**Mus musculus Tetratricopeptide repeat protein 9C (Ttc9c)**

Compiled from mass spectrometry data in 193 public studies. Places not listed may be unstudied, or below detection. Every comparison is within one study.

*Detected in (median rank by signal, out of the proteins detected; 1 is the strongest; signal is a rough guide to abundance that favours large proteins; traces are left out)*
* metaphase II oocytes: rank 270 of 1600 (1 study)
* oocytes and preimplantation embryos: rank 420 of 2600 (1 study)
* late 2-cell embryo: rank 750 of 5200 (2 studies, 520 to 980)
* small cell lung cancer cells: rank 800 of 5700 (1 study)
* late 1-cell embryo: rank 810 of 5200 (2 studies, 580 to 1000)
* germinal vesicle oocytes: rank 700 of 3800 (2 studies, 270 to 1100)
* MII oocytes: rank 930 of 5200 (3 studies, 570 to 1100)
* 2-cell embryo: rank 560 of 1800 (2 studies, 290 to 830)
* 1-cell embryo: rank 600 of 2000 (2 studies, 290 to 900)
* 4-cell embryo: rank 620 of 1700 (4 studies, 290 to 1000)
* oocytes: rank 790 of 2000 (7 studies, 380 to 1600)
* morula: rank 890 of 2400 (4 studies, 360 to 1500)
* 8-cell embryo: rank 820 of 1900 (4 studies, 300 to 1300)
* pancreatic epithelial cells: rank 1700 of 5400 (1 study)
* intestinal crypts: rank 1500 of 4100 (1 study)
* full-grown oocytes: rank 1200 of 2200 (1 study)
* pancreatic cancer organoids: rank 1800 of 5100 (1 study)
* Hepa 1-6 cells: rank 2200 of 6100 (2 studies, 1800 to 2700)
* cultured microglia: rank 2500 of 7000 (1 study)
* BV-2 cells: rank 2600 of 7100 (2 studies)
* kidney medullary cells: rank 2100 of 4200 (1 study)
* Hoxb8 progenitor cells: rank 2200 of 4800 (1 study)
* peritoneal macrophages: rank 2700 of 6800 (1 study)
* Pfa1 cells: rank 2100 of 4100 (1 study)
* LM3 cells: rank 2600 of 5800 (1 study)
* NIH-3T3 cells: rank 2900 of 6800 (3 studies, 2800 to 4700)
* hypothalamus: rank 2900 of 6800 (2 studies, 1600 to 4200)
* primary myoblasts: rank 2700 of 6000 (1 study)
* immortalized bone marrow-derived macrophages: rank 2700 of 5700 (2 studies, 2000 to 3300)
* mammary tumor cells: rank 1900 of 2700 (1 study)
* bone marrow inflammatory monocytes: rank 3000 of 6700 (1 study)
* posterior presomitic mesoderm: rank 3200 of 7400 (1 study)
* Ba/F3 cells: rank 2800 of 5700 (1 study)
* AML12 cells: rank 2400 of 4100 (3 studies, 2100 to 4000)
* iKras PDAC cells: rank 2800 of 5100 (1 study)
* blood progenitor cells: rank 3600 of 8300 (1 study)
* blastocyst: rank 2600 of 4400 (3 studies, 1300 to 3100)
* somites: rank 3500 of 7500 (1 study)
* embryonic cerebral cortex: rank 3200 of 6200 (2 studies, 2100 to 4200)
* retinal progenitor cells: rank 2800 of 4700 (1 study)
* neural stem cells: rank 3200 of 6000 (2 studies, 2000 to 4400)
* mIMCD-3 cells: rank 2900 of 5100 (2 studies, 2700 to 3200)
* colon epithelial cells: rank 2800 of 4700 (1 study)
* spinal cord stem cell cultures: rank 2900 of 4900 (1 study)
* hippocampus: rank 3300 of 6300 (10 studies, middle half 2800 to 4000)
* NCU10K cells: rank 2500 of 3600 (1 study)
* lung tumor: rank 2800 of 4400 (1 study)
* kidney: rank 3700 of 7900 (5 studies, 1800 to 7300)
* hematopoietic progenitor cells: rank 3400 of 6600 (1 study)
* embryonic stem cells: rank 3300 of 6100 (7 studies, 2500 to 4800)
* mini-oocytes: rank 3300 of 6000 (1 study)
* anterior presomitic mesoderm: rank 3700 of 7500 (1 study)
* hippocampal CA pyramidal cell layer: rank 2600 of 3800 (1 study)
* CD4+ T cells: rank 3500 of 6600 (6 studies, 1900 to 4800)
* ML-1 cells: rank 3700 of 7100 (1 study)
* embryonic fibroblasts: rank 3600 of 6800 (13 studies, middle half 2400 to 3900)
* intestinal organoids: rank 3200 of 5300 (2 studies, 3000 to 3400)
* Th17 cells: rank 3400 of 6000 (1 study)
* Th2 cells: rank 3700 of 7100 (1 study)
* CLU177 cells: rank 2800 of 4100 (1 study)
* brain endothelial cells: rank 3800 of 7200 (1 study)
* BMA3.1A7 cells: rank 3300 of 5500 (1 study)
* pancreatic cancer cells: rank 3800 of 7100 (1 study)
* bEnd.3 cells: rank 3300 of 5600 (1 study)
* cortical neurons: rank 3500 of 6000 (5 studies, 3200 to 5000)
* RAW264.7 cells: rank 3600 of 6200 (1 study)
* leukemia stem cells: rank 3500 of 6100 (2 studies, 2500 to 4500)
* cerebral cortex: rank 3700 of 6600 (7 studies, 1100 to 4400)
* embryo head: rank 3900 of 7400 (1 study)
* epididymal white adipose tissue: rank 3400 of 5500 (2 studies, 3000 to 3800)
* MIN6 cells: rank 4200 of 8300 (1 study)
* T cells: rank 3800 of 6800 (2 studies, 2500 to 5200)
* brown adipose tissue: rank 3900 of 7000 (2 studies, 2800 to 4900)
* J774A.1 cells: rank 3600 of 5900 (1 study)
* cerebellum: rank 3800 of 6700 (2 studies, 3600 to 4100)
* colon (Mus musculus with Citrobacter rodentium): rank 3300 of 4700 (1 study)
* calvarial osteoblasts: rank 3300 of 4800 (1 study)
* spinal cord: rank 3500 of 5400 (2 studies, 2400 to 4600)
* intestine: rank 4300 of 7800 (2 studies, 3900 to 4600)
* CD8+ T cells: rank 4000 of 6700 (7 studies, 1500 to 4500)
* hippocampal neurons: rank 4400 of 8000 (1 study)
* liver: rank 4400 of 7800 (11 studies, middle half 3200 to 5300)
* lung: rank 4000 of 6600 (3 studies, 3900 to 5700)
* spinal cord neural stem cells: rank 3600 of 5400 (1 study)
* activated splenocytes: rank 3500 of 5000 (1 study)
* thymus: rank 4400 of 7900 (2 studies, 4100 to 4700)
* lung adenocarcinoma cells: rank 3700 of 5500 (1 study)
* spermatogonia: rank 3900 of 5900 (2 studies, 2800 to 4900)
* striatum: rank 4400 of 7700 (2 studies, 3700 to 5200)
* microglia: rank 4700 of 8300 (2 studies, 2700 to 6700)
* femur: rank 4100 of 6200 (1 study)
* adipose tissue: rank 4200 of 6500 (1 study)
* brain: rank 4300 of 6900 (12 studies, middle half 3300 to 4600)
* B cells: rank 4100 of 6000 (1 study)
* head: rank 4000 of 5800 (1 study)
* distal colon: rank 4100 of 6000 (1 study)
* ileum: rank 4300 of 6100 (1 study)
* NSC-34 cells: rank 4400 of 6300 (1 study)
* cytotoxic T cells: rank 4600 of 6800 (3 studies, 4500 to 4700)
* spermatocytes: rank 4700 of 7000 (1 study)
* IMG microglial cells: rank 5100 of 8100 (1 study)
* neuroblastoma tumor: rank 5200 of 8200 (2 studies, 4400 to 6000)
* Neuro-2a cells: rank 4900 of 7200 (2 studies, 4700 to 5100)
* visceral adipose tissue: rank 5400 of 8700 (1 study)
* pluripotent stem cells: rank 4900 of 7000 (1 study)
* spleen: rank 5300 of 8100 (7 studies, 2600 to 5500)
* large intestine: rank 5000 of 7300 (1 study)
* colon: rank 5500 of 8800 (3 studies, 4500 to 6000)
* subcutaneous adipose tissue: rank 5600 of 8700 (1 study)
* primary neurons: rank 5800 of 9200 (1 study)
* ovary: rank 5400 of 7900 (1 study)
* glomeruli: rank 6100 of 9700 (1 study)
* testis: rank 6200 of 9600 (2 studies, 5500 to 6900)

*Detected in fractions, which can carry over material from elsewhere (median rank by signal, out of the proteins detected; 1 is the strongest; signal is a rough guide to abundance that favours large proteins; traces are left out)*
* stem cells, chromatin: rank 1200 of 4300 (1 study)
* kidney, nuclear extract: rank 1900 of 7200 (1 study)

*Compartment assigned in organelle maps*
* cytoplasm: liver

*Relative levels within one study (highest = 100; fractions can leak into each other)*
* germinal vesicle oocytes 100, metaphase II oocytes 97, 1-cell embryo 90, 4-cell embryo 85, down to blastocyst 16
* late 2-cell embryo 100, 4-cell embryo 99, late 1-cell embryo 97, MII oocytes 89, down to blastocyst 26
* fractions of neural stem cells: cytosol 100, whole 91, nucleus 44

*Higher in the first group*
* anti-CD40 (40 h) vs naive — B cells purified from lymph nodes of adult C57BL/6 mice — 1.9x (n=3)
* anti-CD40 + IL-4 (40 h) vs naive — B cells purified from lymph nodes of adult C57BL/6 mice — 1.9x (n=3)
* anti-IgM (40 h) vs naive — B cells purified from lymph nodes of adult C57BL/6 mice — 2x (n=3)
* anti-IgM + anti-CD40 (40 h) vs naive — B cells purified from lymph nodes of adult C57BL/6 mice — 2x (n=3); this study has 2 more such comparisons
* 120 h vs 0 h — mouse embryonic stem cell-derived gastruloids — 1.7x (n=3)
* 6-AN/Cys@ZIF-8 (24 h) vs untreated — mouse Hepa1-6 hepatoma cells — 1.6x (n=4)
* hepatocyte Tsc1 knockout with RagA GTP vs wild type — livers of adult female mice after 24 h fasting — 1.4x (n=4)
* 4F mini-oocytes (day 21) vs in vivo fully grown oocytes — oocyte-like cells (mini-oocytes) induced in culture from mouse embryonic stem cells vs fully grown oocytes collected from ovaries of mice — 1.6x (n=3)
* 8F mini-oocytes (day 21) vs in vivo fully grown oocytes — oocyte-like cells (mini-oocytes) induced in culture from mouse embryonic stem cells vs fully grown oocytes collected from ovaries of mice — 1.9x (n=3)
* postnatal day 5 vs day 2 — oocytes isolated from mouse ovaries — 2.4x (n=6)
* postnatal day 15 vs day 10 — oocytes isolated from mouse ovaries — 1.7x (n=6)
* round spermatids vs late diplotene spermatocytes — sorted male germ cells from mouse testis — 3.3x (n=3)

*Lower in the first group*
* blastocyst vs full-grown oocyte — blastocysts from C57BL/6J female x PWK/PhJ male mice, cultured in vitro from 8-cell embryos vs full-grown oocytes of C57BL/6J female mice — 4.5x (n=2)
* CYLD-deficient vs wild-type, day 4 of reprogramming — mouse embryonic fibroblasts and early iPSC colonies during reprogramming with Yamanaka factors — 1.6x (n=3)
* day 4 neutrophils vs day 0 progenitors, control cells — neutrophils differentiated from mouse Hoxb8 cells for 4 days vs mouse Hoxb8 cell-derived progenitors, before differentiation — 2.5x (n=3)
* Pam3CSK4 (100 ng/mL, 6 h) vs untreated — immortalized bone-marrow-derived macrophages from mice — quantified only in Untreated (n=3)
* transfected Kdo2-lipid A (1 ng/mL, 24 h) vs untreated — immortalized bone-marrow-derived macrophages from mice — quantified only in Untreated (n=3)
* differentiated enterocyte-like state (Wnt inhibition with IWP-2) vs crypt-like state (Wnt stimulation with CHIR99021) — mini-gut organoids grown from mouse Lgr5+ intestinal stem cells in Matrigel — 2.2x (n=3)
* differentiated (Wnt inhibition, IWP-2) vs crypt-like (Wnt stimulation, CHIR99021) — mini-gut organoids grown in Matrigel from mouse Lgr5+ intestinal stem cells — 2.2x (n=3)
* IFN-γ activation vs resting — phagosomes isolated from RAW264.7 mouse macrophages — 2.8x (n=3)
* zygotene vs leptotene spermatocytes — sorted male germ cells from mouse testis — 3.7x (n=3)

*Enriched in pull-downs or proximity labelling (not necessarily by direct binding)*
* HA-IKZF1 wild-type pull-down vs control cells pull-down — anti-HA pull-downs from mouse B3 pre-B cells — quantified only in IKZF1 wild type (n=3)
* Advillin-Cre TurboID vs Cre-negative control, both given biotin water — streptavidin pull-downs from L3-L5 dorsal root ganglia of adult mice fed biotin water — quantified only in TurboID neurons (n=8)

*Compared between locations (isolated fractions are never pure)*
* lung vs liver, ZT7 — Mus musculus nuclear extract — 1.7x lower (n=3)
* nucleus vs whole cell input — mouse neural stem cells — 2x lower (n=4)
* nucleus vs cytosol — mouse neural stem cells — 2.3x lower (n=4)